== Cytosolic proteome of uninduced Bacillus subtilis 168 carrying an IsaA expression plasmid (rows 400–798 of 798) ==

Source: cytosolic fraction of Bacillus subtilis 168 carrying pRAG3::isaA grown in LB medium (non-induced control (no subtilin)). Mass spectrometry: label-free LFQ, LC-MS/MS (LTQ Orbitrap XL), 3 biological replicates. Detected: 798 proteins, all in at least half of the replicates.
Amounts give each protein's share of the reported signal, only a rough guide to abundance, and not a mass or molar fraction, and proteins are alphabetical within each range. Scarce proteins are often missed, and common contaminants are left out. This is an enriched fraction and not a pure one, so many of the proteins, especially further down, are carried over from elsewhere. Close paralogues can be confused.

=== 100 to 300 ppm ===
Gene name,Protein
acoL,Dihydrolipoyl dehydrogenase
acpA,Acyl carrier protein
ampS,Aminopeptidase AmpS
asnB,Asparagine synthetase [glutamine-hydrolyzing] 1
atpF,ATP synthase subunit b
atpH,ATP synthase subunit delta
azoR1,FMN-dependent NADH:quinone oxidoreductase 1
bacG,NADPH-dependent reductase BacG
bdr,Bacilliredoxin reductase Bdr
brxB,Bacilliredoxin BrxB
bshB2,Probable N-acetyl-alpha-D-glucosaminyl L-malate deacetylase 2
buk,Probable butyrate kinase
cheW,Chemotaxis protein CheW
cheY,Chemotaxis protein CheY
comEB,ComE operon protein 2
crh,HPr-like protein Crh
ctc,General stress protein Ctc
dacA,D-alanyl-D-alanine carboxypeptidase DacA
dapB,4-hydroxy-tetrahydrodipicolinate reductase
dapX,Probable N-acetyl-LL-diaminopimelate aminotransferase
darA,Cyclic di-AMP receptor A
der,GTPase Der
dhbA,"2,3-dihydro-2,3-dihydroxybenzoate dehydrogenase"
dltA,D-alanine--D-alanyl carrier protein ligase
etfA,Electron transfer flavoprotein subunit alpha
etfB,Electron transfer flavoprotein subunit beta
ezrA,Septation ring formation regulator EzrA
feuA,Iron-uptake system-binding protein
ffh,Signal recognition particle protein
fhuD,Iron(3+)-hydroxamate-binding protein FhuD
fliG,Flagellar motor switch protein FliG
fmt,Methionyl-tRNA formyltransferase
folD,Bifunctional protein FolD
folE,GTP cyclohydrolase 1
ftsH,ATP-dependent zinc metalloprotease FtsH
ftsY,Signal recognition particle receptor FtsY
fur,Ferric uptake regulation protein
gabD,Succinate-semialdehyde dehydrogenase [NADP(+)]
gcvPA,Probable glycine dehydrogenase (decarboxylating) subunit 1
glmU,Bifunctional protein GlmU
glpX,"Fructose-1,6-bisphosphatase class 2"
gmk,Guanylate kinase
gntZ,"6-phosphogluconate dehydrogenase, NAD(+)-dependent, decarboxylating"
gsaB,"Glutamate-1-semialdehyde 2,1-aminomutase 2"
gudB,Cryptic catabolic NAD-specific glutamate dehydrogenase GudB
gyrB,DNA gyrase subunit B
hemC,Porphobilinogen deaminase
hemE,Uroporphyrinogen decarboxylase
hfq,RNA-binding protein Hfq
hmoA,Heme-degrading monooxygenase HmoA
hprK,HPr kinase/phosphorylase
ilvA,L-threonine dehydratase biosynthetic IlvA
ilvB,Acetolactate synthase large subunit
infA,Translation initiation factor IF-1
ktrC,Ktr system potassium uptake protein C
leuC,3-isopropylmalate dehydratase large subunit
lexA,LexA repressor
licB,Lichenan-specific phosphotransferase enzyme IIB component
lipA,Lipoyl synthase
lysA,Diaminopimelate decarboxylase
mccB,Cystathionine gamma-lyase
melA,Alpha-galactosidase
metC,Cystathionine beta-lyase MetC
metQ,Methionine-binding lipoprotein MetQ
mnmG,tRNA uridine 5-carboxymethylaminomethyl modification enzyme MnmG
mntB,Manganese transport system ATP-binding protein MntB
murB,UDP-N-acetylenolpyruvoylglucosamine reductase
murE,"UDP-N-acetylmuramoyl-L-alanyl-D-glutamate--2,6-diaminopimelate ligase"
nfrA1,FMN reductase (NADPH)
nin,DNA-entry nuclease inhibitor
nrdE/nrdEB,Ribonucleoside-diphosphate reductase subunit alpha
O31567,
panB,3-methyl-2-oxobutanoate hydroxymethyltransferase
pdxT,Pyridoxal 5'-phosphate synthase subunit PdxT
phoE,Uncharacterized phosphatase PhoE
phoP,Alkaline phosphatase synthesis transcriptional regulatory protein PhoP
pnbA,Para-nitrobenzyl esterase
proA,Gamma-glutamyl phosphate reductase
purA,Adenylosuccinate synthetase
purH,Bifunctional purine biosynthesis protein PurH
putB,Proline dehydrogenase 2
pyrD,"Dihydroorotate dehydrogenase B (NAD(+)), catalytic subunit"
pyrE,Orotate phosphoribosyltransferase
pyrH,Uridylate kinase
pyrK,"Dihydroorotate dehydrogenase B (NAD(+)), electron transfer subunit"
pyrR,Bifunctional protein PyrR
queA,S-adenosylmethionine:tRNA ribosyltransferase-isomerase
rapB,Response regulator aspartate phosphatase B
rbfA,Ribosome-binding factor A
rbgA,Ribosome biogenesis GTPase A
rbsD,D-ribose pyranase
resD,Transcriptional regulatory protein ResD
rimP,Ribosome maturation factor RimP
rny,Ribonuclease Y
rocB,Protein RocB
rpe,Ribulose-phosphate 3-epimerase
rph,Ribonuclease PH
rpmGA,Large ribosomal subunit protein bL33A
rpoE,DNA-directed RNA polymerase subunit delta
rpoY,DNA-directed RNA polymerase subunit epsilon
rpsN1/rpsN2,Small ribosomal subunit protein uS14B
rpsU,Small ribosomal subunit protein bS21
rsbV,Anti-sigma-B factor antagonist
rsbW,Serine-protein kinase RsbW
rsfS,Ribosomal silencing factor RsfS
rsmH,Ribosomal RNA small subunit methyltransferase H
sepF,Cell division protein SepF
sinR,HTH-type transcriptional regulator SinR
speB,Agmatinase
spo0J,Stage 0 sporulation protein J
srfAD,Surfactin synthase thioesterase subunit
sunI,Sublancin immunity protein SunI
tagD,Glycerol-3-phosphate cytidylyltransferase
tdh,L-threonine 3-dehydrogenase
tgt,Queuine tRNA-ribosyltransferase
topA,DNA topoisomerase 1
topB,DNA topoisomerase 3
trhO,tRNA uridine(34) hydroxylase
trmFO,Methylenetetrahydrofolate--tRNA-(uracil-5-)-methyltransferase TrmFO
wapI,Immunity protein WapI
yabR,Uncharacterized protein YabR
ycgT,Ferredoxin--NADP reductase 1
yddK,Uncharacterized protein YddK
ydiS,Type II restriction enzyme BsuMI component YdiS
yfhB,Uncharacterized isomerase YfhB
yfjR,Uncharacterized oxidoreductase YfjR
yfmC,Fe(3+)-citrate-binding protein YfmC
yhaA,Putative amidohydrolase YhaA
yhfQ,Putative ABC transporter substrate-binding lipoprotein YhfQ
yhxA,Uncharacterized aminotransferase YhxA
yitK,Nucleotide-binding protein BSU11020
yjcQ,Uncharacterized protein YjcQ
yjjA,Uncharacterized protein YjjA
ykaA,UPF0111 protein YkaA
ykuJ,Uncharacterized protein YkuJ
ykvS,Uncharacterized protein YkvS
ykvY,Putative dipeptidase YkvY
ylaL,Uncharacterized protein YlaL
yloV,Protein YloV
yndB,Uncharacterized protein YndB
yorD,SPbeta prophage-derived stress response protein SCP1
ypjQ,Uncharacterized protein YpjQ
yqeI,Probable RNA-binding protein YqeI
yqfO,GTP cyclohydrolase 1 type 2 homolog
yqkF,Uncharacterized oxidoreductase YqkF
yrbE,Uncharacterized oxidoreductase YrbE
ysdC,Putative aminopeptidase YsdC
ytiB,Putative carbonic anhydrase YtiB
ytjP,Putative dipeptidase YtjP
ytoP,Putative aminopeptidase YtoP
ytoQ,Uncharacterized protein YtoQ
ytxH,Uncharacterized protein YtxH
yukJ,Uncharacterized protein YukJ
yurT,Uncharacterized protein YurT
yutF,5'-nucleotidase YutF
yvlB,Uncharacterized protein YvlB
yvrD,Uncharacterized oxidoreductase YvrD
yvyF,Uncharacterized protein YvyF
ywrO,General stress protein 14
ywtE,5-amino-6-(5-phospho-D-ribitylamino)uracil phosphatase YwtE
yxeH,Putative phosphatase YxeH

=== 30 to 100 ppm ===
Gene,Name
aroD,3-dehydroquinate dehydratase
aroE,Shikimate dehydrogenase (NADP(+))
aroH,Chorismate mutase AroH
azoR2,FMN-dependent NADH:quinone oxidoreductase 2
brxC,Monothiol bacilliredoxin BrxC
cah,Cephalosporin-C deacetylase
cdd,Cytidine deaminase
citA,Citrate synthase 1
clpQ,ATP-dependent protease subunit ClpQ
comA,Transcriptional regulatory protein ComA
copZ,Copper chaperone CopZ
cpfC,Coproporphyrin III ferrochelatase
cshB,DEAD-box ATP-dependent RNA helicase CshB
cspR,Putative tRNA (cytidine(34)-2'-O)-methyltransferase
cutI,Copper-binding protein CutI
cymR,HTH-type transcriptional regulator CymR
dapF,Diaminopimelate epimerase
degS,Signal transduction histidine-protein kinase/phosphatase DegS
dhbF,Dimodular nonribosomal peptide synthase
dnaJ,Chaperone protein DnaJ
engB,Probable GTP-binding protein EngB
era,GTPase Era
est,Carboxylesterase
fabZ,3-hydroxyacyl-[acyl-carrier-protein] dehydratase FabZ
fadB,Probable enoyl-CoA hydratase
fadE,Probable acyl-CoA dehydrogenase
fer,Ferredoxin
flgK,Flagellar hook-associated protein 1
flgL,Flagellar hook-associated protein 3
fliM,Flagellar motor switch protein FliM
floT,Flotillin-like protein FloT
folB,Dihydroneopterin aldolase
ftsA,Cell division protein FtsA
galK,Galactokinase
galT,Galactose-1-phosphate uridylyltransferase
ganA,Beta-galactosidase GanA
glcK,Glucokinase
gltB,Glutamate synthase [NADPH] small chain
gpsA,Glycerol-3-phosphate dehydrogenase [NAD(P)+]
gpsB,Cell cycle protein GpsB
hisC,Histidinol-phosphate aminotransferase
hpr,DNA-binding transcriptional repressor ScoC
htrB,Serine protease Do-like HtrB
hxlA,3-hexulose-6-phosphate synthase
ilvH,Acetolactate synthase small subunit
iolU,scyllo-inositol 2-dehydrogenase (NADP(+)) IolU
iolW,scyllo-inositol 2-dehydrogenase (NADP(+)) IolW
iolX,scyllo-inositol 2-dehydrogenase (NAD(+))
ispF,"2-C-methyl-D-erythritol 2,4-cyclodiphosphate synthase"
ispH,4-hydroxy-3-methylbut-2-enyl diphosphate reductase
kduI,4-deoxy-L-threo-5-hexosulose-uronate ketol-isomerase
ldh,L-lactate dehydrogenase
lepA,Elongation factor 4
leuB,3-isopropylmalate dehydrogenase
leuD,3-isopropylmalate dehydratase small subunit
lplJ,Lipoate-protein ligase LplJ
manA,Mannose-6-phosphate isomerase ManA
mapB,Methionine aminopeptidase 2
mcpA/tlpA,Methyl-accepting chemotaxis protein McpA
mcpB,Methyl-accepting chemotaxis protein McpB
mcpC,Methyl-accepting chemotaxis protein McpC
mcsB,Protein-arginine kinase
minD,Septum site-determining protein MinD
mnmA,tRNA-specific 2-thiouridylase MnmA
mnmE,tRNA modification GTPase MnmE
moaB,Molybdenum cofactor biosynthesis protein B
moaC,Cyclic pyranopterin monophosphate synthase
moaE,Molybdopterin synthase catalytic subunit
moeA,Molybdopterin molybdenumtransferase
msmX,Oligosaccharides import ATP-binding protein MsmX
msrA,Peptide methionine sulfoxide reductase MsrA
mtlF,Mannitol-specific phosphotransferase enzyme IIA component
mtnE,L-glutamine--4-(methylsulfanyl)-2-oxobutanoate aminotransferase
mtrB,Transcription attenuation protein MtrB
murAB,UDP-N-acetylglucosamine 1-carboxyvinyltransferase 2
murG,UDP-N-acetylglucosamine--N-acetylmuramyl-(pentapeptide) pyrophosphoryl-undecaprenol N-acetylglucosamine transferase
nagA,N-acetylglucosamine-6-phosphate deacetylase
nfrA2,FMN reductase [NAD(P)H]
noc,Nucleoid occlusion protein
nrnA,Bifunctional oligoribonuclease and PAP phosphatase NrnA
nudF,ADP-ribose pyrophosphatase
pabB,Aminodeoxychorismate synthase component 1
panD,Aspartate 1-decarboxylase
parC,DNA topoisomerase 4 subunit A
pbpC,Penicillin-binding protein 3
perR,Peroxide operon regulator
plsC,1-acyl-sn-glycerol-3-phosphate acyltransferase
plsX,Phosphate acyltransferase
polX,DNA polymerase/3'-5' exonuclease PolX
ponA,Penicillin-binding protein 1A/1B
pth,Peptidyl-tRNA hydrolase
ptsA,Phosphotransferase enzyme IIA component PtsA
pyrB,Aspartate carbamoyltransferase catalytic subunit
relA,GTP pyrophosphokinase
rex,Redox-sensing transcriptional repressor Rex
rho,Transcription termination factor Rho
ribT,Protein RibT
ridA,2-iminobutanoate/2-iminopropanoate deaminase
rimM,Ribosome maturation factor RimM
rluB,Ribosomal large subunit pseudouridine synthase B
rnc,Ribonuclease 3
rnr,Ribonuclease R
rpmI,Large ribosomal subunit protein bL35
rpoZ,DNA-directed RNA polymerase subunit omega
rsmG,Ribosomal RNA small subunit methyltransferase G
sacA,Sucrose-6-phosphate hydrolase
sdaAA,"Probable L-serine dehydratase, alpha chain"
sdaAB,"Probable L-serine dehydratase, beta chain"
sirB,Sirohydrochlorin ferrochelatase
spo0A,Stage 0 sporulation protein A
ssbB,Single-stranded DNA-binding protein B
sufA,Uncharacterized protein SufA
suhB,Inositol-1-monophosphatase
sunS,SPbeta prophage-derived glycosyltransferase SunS
tcyA,L-cystine-binding protein TcyA
thiE,Thiamine-phosphate synthase
trmB,tRNA (guanine-N(7)-)-methyltransferase
xpt,Xanthine phosphoribosyltransferase
yaaT,Stage 0 sporulation protein YaaT
yccF,Uncharacterized protein YccF
ycnE,Putative monooxygenase YcnE
ycsA,Probable tartrate dehydrogenase/decarboxylase
ycsN,Uncharacterized oxidoreductase YcsN
ydcI,Uncharacterized protein YdcI
ydiR,Type II restriction enzyme BsuMI component YdiR
ydjE,Uncharacterized sugar kinase YdjE
ydjF,Phage shock protein A homolog
yerA,Putative adenine deaminase YerA
yetH,Uncharacterized protein YetH
yfmR,Uncharacterized ABC transporter ATP-binding protein YfmR
ygxA,Uncharacterized protein YgxA
yhcW,Putative phosphatase YhcW
yhcX,Probable hydrolase YhcX
yhdR,Putative aspartate aminotransferase YhdR
yitL,Uncharacterized protein YitL
yjbM,GTP pyrophosphokinase YjbM
yjiC,NDP-glycosyltransferase YjiC
yjlC,Uncharacterized protein YjlC
yjoB,Uncharacterized ATPase YjoB
ykhA,Uncharacterized acyl-CoA thioester hydrolase YkhA
ykoM,Uncharacterized HTH-type transcriptional regulator YkoM
ykrA,Putative phosphatase YkrA
yktB,UPF0637 protein YktB
ykuU,Putative peroxiredoxin YkuU
ylbN,Uncharacterized protein YlbN
yloU,Uncharacterized protein YloU
ylyB,Uncharacterized RNA pseudouridine synthase YlyB
ymxG,Uncharacterized zinc protease YmxG
yncF/yosS,Deoxyuridine 5'-triphosphate nucleotidohydrolase YncF
ynzC,UPF0291 protein YnzC
yojF,Uncharacterized protein YojF
yokE,SPbeta prophage-derived uncharacterized protein YokE
yokG,SPbeta prophage-derived pesticidal crystal protein-like YokG
yonS,SPbeta prophage-derived uncharacterized lipoprotein YonS
yopR,SPbeta prophage-derived uncharacterized protein YopR
ypiA,TPR repeat-containing protein YpiA
ypsC,Putative RNA methyltransferase YpsC
ypuA,Uncharacterized protein YpuA
yqcF,Immunity protein YqcF
yqeH,Uncharacterized protein YqeH
yqgA,Cell wall-binding protein YqgA
yqiG,Probable NADH-dependent flavin oxidoreductase YqiG
yrdC,Uncharacterized isochorismatase family protein YrdC
yrrK,Putative pre-16S rRNA nuclease
ysmA,Uncharacterized protein YsmA
ytkP,Probable cysteine synthase
ytmB,Uncharacterized protein YtmB
ytpP,Thioredoxin-like protein YtpP
ytpQ,UPF0354 protein YtpQ
ytwF,Putative sulfurtransferase YtwF
ytzB,Uncharacterized protein YtzB
yuaE,Uncharacterized protein YuaE
yugK,Probable NADH-dependent butanol dehydrogenase 2
yusI,Uncharacterized protein YusI
yutI,Putative nitrogen fixation protein YutI
yuxL,Uncharacterized peptidase YuxL
yvbH,Uncharacterized protein YvbH
yvbK,Uncharacterized N-acetyltransferase YvbK
yvcJ,Nucleotide-binding protein YvcJ
yvdT,Uncharacterized HTH-type transcriptional regulator YvdT
yvrC,Uncharacterized ABC transporter substrate-binding lipoprotein YvrC
ywbC,Uncharacterized protein YwbC
ywbD,Putative ribosomal RNA large subunit methyltransferase YwbD
ywhD,Uncharacterized protein YwhD
ywlG,UPF0340 protein YwlG
ywnH,Putative phosphinothricin acetyltransferase YwnH
yxbC,Uncharacterized protein YxbC
yxiE,Universal stress protein YxiE
yxjI,Uncharacterized protein YxjI
yybJ,Uncharacterized ABC transporter ATP-binding protein YybJ
yydD,Uncharacterized protein YydD

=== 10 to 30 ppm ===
Gene name,Description
amhX,Amidohydrolase AmhX
argR,Arginine repressor
bsaA,Glutathione peroxidase homolog BsaA
bshC,Putative cysteine ligase BshC
cinA,Putative competence-damage inducible protein
degV,Protein DegV
fbp,"Fructose-1,6-bisphosphatase class 3"
gcvH,Glycine cleavage system H protein
lytC,N-acetylmuramoyl-L-alanine amidase LytC
mhqR,HTH-type transcriptional regulator MhqR
murAA,UDP-N-acetylglucosamine 1-carboxyvinyltransferase 1
pdhI,Pyruvate dehydrogenase inhibitor
phoH,PhoH-like protein
ptsG,PTS system glucose-specific EIICBA component
purD,Phosphoribosylamine--glycine ligase
pxpA,5-oxoprolinase subunit A
queC,7-cyano-7-deazaguanine synthase
scmK,N-acetyl-S-(2-succino)cysteine monooxygenase
sigB,RNA polymerase sigma-B factor
tagU,Polyisoprenyl-teichoic acid--peptidoglycan teichoic acid transferase TagU
tsaE,tRNA threonylcarbamoyladenosine biosynthesis protein TsaE
udk,Uridine kinase
uvrA,UvrABC system protein A
walR,Transcriptional regulatory protein WalR
yabD,Uncharacterized metal-dependent hydrolase YabD
yclQ,Petrobactin-binding protein YclQ
ycsE,5-amino-6-(5-phospho-D-ribitylamino)uracil phosphatase YcsE
ydaF,Putative ribosomal N-acetyltransferase YdaF
ydbP,Thioredoxin-like protein YdbP
yhfF,Uncharacterized protein YhfF
yisK,Oxaloacetate tautomerase YisK
yknX,Putative efflux system component YknX
ykpB,Uncharacterized oxidoreductase YkpB
yocD,Putative carboxypeptidase YocD
yozO,Uncharacterized protein YozO
ypoP,Uncharacterized HTH-type transcriptional regulator YpoP
yqeG,Probable phosphatase YqeG
yqhS,3-dehydroquinate dehydratase
yrhD,Uncharacterized protein YrhD
ytkK,Putative oxidoreductase YtkK
yttA,Uncharacterized membrane protein YttA
ytxG,UPF0478 protein YtxG
yxeI,Penicillin V acylase

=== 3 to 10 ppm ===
Gene,Name
fadN,Probable 3-hydroxyacyl-CoA dehydrogenase
tagV,Polyisoprenyl-teichoic acid--peptidoglycan teichoic acid transferase TagV
yqiK,Uncharacterized protein YqiK
yrrS,Uncharacterized membrane protein YrrS